== Sumf1 (Formylglycine-generating enzyme), Rattus norvegicus ==

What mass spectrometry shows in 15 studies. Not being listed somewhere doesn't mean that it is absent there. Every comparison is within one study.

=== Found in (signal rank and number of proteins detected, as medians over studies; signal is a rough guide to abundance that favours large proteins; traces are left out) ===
- R28 cells: #1200 of 4200 (1 study)
- NR8383 cells: #2000 of 6000 (1 study)
- neurointermediate lobe of pituitary: #2800 of 7400 (2 studies, 2600 to 3000)
- liver: #2200 of 3900 (2 studies, 1300 to 3100)
- RCS cells: #2100 of 3400 (1 study)
- PC12 cells: #2200 of 3900 (1 study)
- cardiomyocytes: #2300 of 4000 (1 study)
- glomerulus: #2900 of 6200 (1 study)
- kidney tubules: #3100 of 5900 (1 study)
- Sertoli cells: #2800 of 4400 (1 study)
- bone marrow mesenchymal stromal cells: #3800 of 7300 (1 study)
- INS-1E cells: #4600 of 10000 (1 study)
- testis: #3500 of 5600 (1 study)
- cultured neuronal cells: #4300 of 6300 (1 study)

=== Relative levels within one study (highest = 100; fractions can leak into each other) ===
- fractions of INS-1E cells: membranes 100, whole 60, nucleus 30, cytoplasm 4

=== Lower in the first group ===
- Torin1 vs untreated, Tex264 knockout, in rat RCS chondrosarcoma cells: 1.7× (n=4)

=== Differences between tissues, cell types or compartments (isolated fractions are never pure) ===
- cytoplasm vs total lysate, in Rattus norvegicus INS-1E cells: 21× lower (n=3)
- nucleus vs total lysate, in Rattus norvegicus INS-1E cells: 1.9× lower (n=3)